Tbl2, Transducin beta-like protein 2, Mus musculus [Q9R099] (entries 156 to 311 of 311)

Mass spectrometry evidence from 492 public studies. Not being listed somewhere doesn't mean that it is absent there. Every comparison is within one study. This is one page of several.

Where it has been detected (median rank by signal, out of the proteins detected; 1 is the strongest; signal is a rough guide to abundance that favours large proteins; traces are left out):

- J774A.1 cells  rank 2800 of 5900 (1 study)
- colon (Mus musculus with Citrobacter rodentium)  rank 2500 of 4700 (1 study)
- subcutaneous white adipose tissue  rank 2900 of 6100 (3 studies, 2100 to 3100)
- spleen  rank 3200 of 7500 (9 studies, middle half 2700 to 3300)
- BV-2 cells  rank 2900 of 6200 (3 studies, 2600 to 3200)
- glomerulus  rank 2600 of 5100 (4 studies, 2300 to 3900)
- calvarial osteoblasts  rank 2600 of 4800 (1 study)
- blastocyst  rank 2600 of 5100 (2 studies)
- macrophages  rank 2700 of 5500 (2 studies, 2500 to 3000)
- skeletal muscle  rank 2800 of 5600 (4 studies, 2200 to 3400)
- heart left ventricle  rank 2500 of 4600 (2 studies, 2300 to 2800)
- MEF cells  rank 2700 of 5100 (1 study)
- pluripotent stem cells  rank 3200 of 7000 (1 study)
- bone marrow  rank 3000 of 6200 (3 studies, 1700 to 3800)
- left ventricle  rank 2700 of 4900 (4 studies, 2300 to 3900)
- thymus  rank 3400 of 7900 (2 studies, 3300 to 3500)
- brain endothelial cells  rank 3100 of 6400 (2 studies, 2900 to 3200)
- liver sinusoidal endothelial cells  rank 3100 of 6500 (1 study)
- bone marrow neutrophils  rank 2500 of 4200 (1 study)
- retinal progenitor cells  rank 2700 of 4700 (1 study)
- glomerular endothelial cells  rank 2500 of 4000 (1 study)
- quadriceps muscle  rank 2600 of 4200 (2 studies, 1400 to 3700)
- lung neutrophils  rank 2600 of 4200 (1 study)
- calvaria  rank 2700 of 4600 (1 study)
- forebrain  rank 3400 of 7600 (1 study)
- mesangial cells  rank 2300 of 3500 (1 study)
- Pfa1 cells  rank 2500 of 4100 (1 study)
- peritoneal exudate cells  rank 2700 of 4700 (1 study)
- CD4+ T cells  rank 3300 of 7100 (6 studies, 2600 to 4400)
- hepatoma cells  rank 3700 of 8600 (1 study)
- CLU177 cells  rank 2600 of 4100 (1 study)
- NIH-3T3 cells  rank 2800 of 4900 (5 studies, 1900 to 3200)
- embryonic cerebral cortex  rank 3200 of 6200 (2 studies, 2000 to 4300)
- spleen B cells  rank 3100 of 5900 (2 studies, 3000 to 3200)
- hippocampus  rank 3100 of 5700 (14 studies, middle half 2800 to 4300)
- spinal cord neural stem cells  rank 3000 of 5400 (1 study)
- Hoxb8-derived neutrophils  rank 2600 of 3900 (1 study)
- marginal zone B cells  rank 2900 of 4900 (1 study)
- splenic marginal zone B cells  rank 2900 of 4900 (1 study)
- activated B cells  rank 3600 of 7800 (2 studies, 3600 to 3700)
- CGR8 cells  rank 3200 of 6000 (1 study)
- cortical GFP-negative cells  rank 2800 of 4700 (1 study)
- striatum  rank 3600 of 7700 (2 studies, 2700 to 4600)
- blood myeloid cells  rank 3300 of 6000 (1 study)
- femur  rank 3400 of 6200 (1 study)
- large intestine  rank 3600 of 7300 (1 study)
- inhibitory forebrain neurons  rank 2600 of 3800 (1 study)
- ovary  rank 3600 of 6900 (2 studies, 2600 to 4600)
- preCFU-E bone marrow progenitors  rank 2900 of 4400 (1 study)
- bEnd.3 cells  rank 3300 of 5600 (1 study)
- bone marrow pro/pre-B cells  rank 2900 of 4200 (1 study)
- peritoneal mast cells  rank 3000 of 4700 (1 study)
- pelvis  rank 3500 of 6100 (1 study)
- prefrontal cortex  rank 3500 of 6200 (3 studies, 2600 to 4400)
- pancreatic cancer cells  rank 3800 of 7100 (1 study)
- BMA3.1A7 cells  rank 3400 of 5500 (1 study)
- cerebellum  rank 3600 of 6000 (6 studies, 290 to 3900)
- iKras PDAC cells  rank 3300 of 5100 (1 study)
- mammary xenograft tumor (Homo sapiens with Mus musculus)  rank 4200 of 8100 (1 study)
- brain  rank 3800 of 6400 (20 studies, middle half 2800 to 4100)
- thalamus  rank 4500 of 8800 (1 study)
- neocortex  rank 3400 of 5100 (1 study)
- cortical neurons (Mus musculus with West Nile virus)  rank 3400 of 4800 (1 study)
- primary neurons  rank 4600 of 9200 (1 study)
- soleus muscle  rank 3500 of 5100 (2 studies)
- forearm bone  rank 3900 of 6400 (1 study)
- hypothalamus  rank 4200 of 7100 (3 studies, 3900 to 4900)
- B cells  rank 4300 of 6800 (2 studies, 3800 to 4700)
- cerebral cortex  rank 4300 of 6600 (5 studies, 1600 to 4400)
- kidney tubules  rank 4300 of 6600 (1 study)
- mast cells  rank 4300 of 6600 (1 study)

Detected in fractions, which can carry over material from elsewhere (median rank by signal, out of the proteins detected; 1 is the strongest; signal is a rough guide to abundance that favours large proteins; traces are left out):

- testis, 80S ribosomes  rank 170 of 1400 (1 study)
- intestine, integral membranes  rank 320 of 1900 (1 study)
- spleen, integral membranes  rank 360 of 2200 (1 study)
- pachytene/diplotene/diakinesis spermatocytes, chromatin  rank 380 of 2000 (1 study)
- lung, integral membranes  rank 440 of 2200 (1 study)
- liver, nuclear extract  rank 880 of 6500 (1 study)
- adipocytes, extracellular vesicles  rank 460 of 1800 (1 study)
- primary hepatocytes, insoluble fraction  rank 560 of 2200 (1 study)
- kidney, integral membranes  rank 520 of 1700 (1 study)
- liver, mitochondria  rank 610 of 2200 (1 study)
- GT1-7 cells, light organelle pellet  rank 820 of 3500 (1 study)
- J774 macrophages, light membranes  rank 800 of 3100 (1 study)
- brown adipose tissue, mitochondria  rank 970 of 4300 (1 study)
- heart, membranes  rank 1100 of 4900 (1 study)
- GT1-7 cells, mitochondria  rank 900 of 3400 (1 study)
- T-cell blasts, T-cell immunological synaptosomes  rank 930 of 3300 (1 study)
- pluripotent stem cells, chromatin  rank 1300 of 5600 (1 study)
- liver, cytoplasm  rank 1400 of 6600 (1 study)
- mesothelial cells, membranes  rank 1300 of 6000 (1 study)
- embryonic stem cells, nucleus  rank 1400 of 6700 (1 study)
- brain, membranes  rank 1200 of 4600 (1 study)
- lung, nuclear extract  rank 1900 of 7400 (1 study)
- hippocampus, synaptosomes  rank 2000 of 8100 (1 study)
- cerebral cortex, synaptosomes  rank 2300 of 8100 (1 study)
- bone marrow, membranes  rank 2400 of 8500 (1 study)
- brain microvessels, microvascular fragments  rank 2600 of 9100 (1 study)

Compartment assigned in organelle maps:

- endoplasmic reticulum  cortical neurons, primary neurons, kidney, liver
- endoplasmic reticulum and golgi apparatus  E14TG2a cells

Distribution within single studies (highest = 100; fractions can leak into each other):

- liver 100, brain 48, kidney 44
- blastocyst 100, 8-cell embryo 58, morula 45, 4-cell embryo 31, down to late 1-cell embryo 19
- liver 100, kidney 46, brain 41
- subcutaneous white adipose tissue 100, gonadal adipose tissue 100, bone marrow 56, stomach 56, down to kidney 25
- dorsal root ganglion 100, paw skin 48, dorsal spinal cord 38, sciatic nerve 37
- fractions of neural stem cells: nucleus 100, whole 53, cytosol 14
- fractions of 4T1 cells: 2800 g pellet 100, motile vesicles 54, large extracellular vesicles 30, blebbisomes 18, down to small extracellular vesicles 7

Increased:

- mouse oocytes and preimplantation embryos | 8-cell embryo vs 4-cell embryo | 1.7× (n=3)
- primary B cells from mouse lymph nodes, activated in culture | LPS + IL-4 stimulation vs naive | 2× (n=3)
- primary B cells from mouse lymph nodes | activated vs naive | 1.7× (n=3)
- B cells purified from lymph nodes of adult C57BL/6 mice | anti-CD40 + IL-4 (40 h) vs naive | 2.6× (n=3)
- B cells purified from lymph nodes of adult C57BL/6 mice | anti-IgM (40 h) vs naive | 2.2× (n=3)
- B cells purified from lymph nodes of adult C57BL/6 mice | anti-IgM + anti-CD40 (40 h) vs naive | 2.3× (n=3)
- B cells purified from lymph nodes of adult C57BL/6 mice | anti-IgM + anti-CD40 + IL-4 (40 h) vs naive | 2.9× (n=3)
- B cells purified from lymph nodes of adult C57BL/6 mice | anti-IgM + IL-4 (40 h) vs naive | 2.8× (n=3)
- blastocysts from C57BL/6J female x PWK/PhJ male mice, cultured in vitro from 8-cell embryos vs full-grown oocytes of C57BL/6J female mice | blastocyst vs full-grown oocyte | 2.7× (n=2)
- CD8+ T cells from wild-type mice | CD3/CD28 stimulation for 48 h vs not stimulated, Foxk1 knockout | 1.7× (n=4)
- hearts of mice | AAV wild-type Rbm20 vs PBS, in wild-type mice | 1.4× (n=4)
- kidney of adult mice | unilateral ureteral obstruction vs sham operation | 2× (n=5)
- cytoplasmic fraction of livers from 3-month-old C57BL/6 mice | p62 T352A knock-in vs p62 wild type, both with hepatocyte Atg7 knockout | 1.6×
- lung tissue of mice | bleomycin vs saline, in Vcan heterozygous mice | 1.6× (n=3)
- mouse embryonic fibroblast (MEF) cells | osmotic stress (sucrose 450 mosm/L, 24 h) vs control medium, both mock transfected | 1.5× (n=5)
- oocyte-like cells (mini-oocytes) induced in culture from mouse embryonic stem cells vs fully grown oocytes collected from ovaries of mice | 4F mini-oocytes (day 21) vs in vivo fully grown oocytes | 4.8× (n=3)
- oocyte-like cells (mini-oocytes) induced in culture from mouse embryonic stem cells vs fully grown oocytes collected from ovaries of mice | 8F mini-oocytes (day 21) vs in vivo fully grown oocytes | 3.9× (n=3)
- neocortex lysate of CD-1 mice | E15.5 vs E14 | 2× (n=3)
- sorted male germ cells from mouse testis | zygotene vs leptotene spermatocytes | 1.9× (n=3)
- murine T cells | hypoxia vs normoxia, wild type | 1.6× (n=4)

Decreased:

- interscapular brown adipose tissue of mice | high-fat diet vs normal chow diet | 1.4× (n=4)
- immortalized mouse embryonic fibroblasts | Clpp knockout plus Lonp1 knockdown vs control | 1.6× (n=3)
- mouse E14Tg2a embryonic stem cells | serum/LIF steady state vs 2iL ground state | 1.6× (n=3)
- mouse E14Tg2a embryonic stem cells | epiblast-like stem cells (72 h) vs 2iL ground state | 1.5× (n=3)
- epididymal visceral white adipose tissue of mice | 8 weeks high-fat diet vs 8 weeks regular chow | 4.5× (n=5)
- epididymal visceral white adipose tissue of mice | 4 weeks high-fat diet then 4 weeks chow vs 8 weeks regular chow | 2.3× (n=5)
- forepaws of mice | RDEB vs wild type, 3-4 weeks old | 2.7× (n=3)
- medium conditioned for 24 h by gonadal white adipose tissue adipocytes from high-fat-diet-fed mice | medium from Atg7 knockout adipocytes vs medium from wild type adipocytes, both on high-fat diet | 1.7× (n=4)
- mouse MH22a hepatoma cells | tirapazamine-resistant subline (kept in 5 µM tirapazamine) vs parental line | 1.5× (n=3)
- NIH3T3 mouse fibroblast stable clones expressing human Erk1 | Erk1 R84H vs wild-type Erk1, day 3 | 1.7× (n=3)
- oocytes isolated from mouse ovaries | postnatal day 5 vs day 2 | 2.6× (n=6)
- oocytes isolated from mouse ovaries | postnatal day 10 vs day 5 | 2.1× (n=6)
- sciatic nerve of C57BL/6J mice | 14-week-old vs 4-week-old females | 2.1× (n=3)

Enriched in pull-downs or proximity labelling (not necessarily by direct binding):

- streptavidin pull-downs with biotinylated RNA oligonucleotides from lysate of mouse NSC-34 cells | Biotin-pd7SK pull-down vs scrambled Biotin-scr control | 3.7× (n=3)

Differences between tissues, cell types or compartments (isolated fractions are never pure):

- Mus musculus | brain capillary fraction vs whole brain lysate | 1.9× higher (n=4)
- Mus musculus | dorsal spinal cord vs dorsal root ganglia | 2.6× lower (n=6)
- Mus musculus nuclear extract | kidney vs liver, ZT4 | 4.3× lower (n=3)
- Mus musculus nuclear extract | kidney vs liver, ZT7 | 5.7× lower (n=3)
- Mus musculus nuclear extract | kidney vs liver, ZT10 | 2.6× lower (n=3)
- Mus musculus | liver vs brain | 2.1× higher (n=2)
- Mus musculus | liver vs brain | 2.4× higher (n=2)
- Mus musculus nuclear extract | lung vs liver, ZT7 | 4.3× lower (n=3)
- Mus musculus nuclear extract | lung vs liver, ZT10 | 2.7× lower (n=3)
- mouse neural stem cells | nucleus vs cytosol | 6.4× higher (n=4)
- Mus musculus | pDC vs cDC1 | 1.9× higher (n=4)
- Mus musculus | pDC vs cDC2 | 1.6× higher (n=4)
- Mus musculus | podocytes vs endothelial cells | 1.8× higher (n=5)
- Mus musculus T-cell blasts | TIS vs parental cell lysate | 1.9× higher (n=3)
- Mus musculus T-cell blasts | exosomes vs parental cell lysate | 3.5× lower (n=3)
- soleus muscle of mice, dissected into parts | tendon vs central muscle | quantified only in tendon (n=4)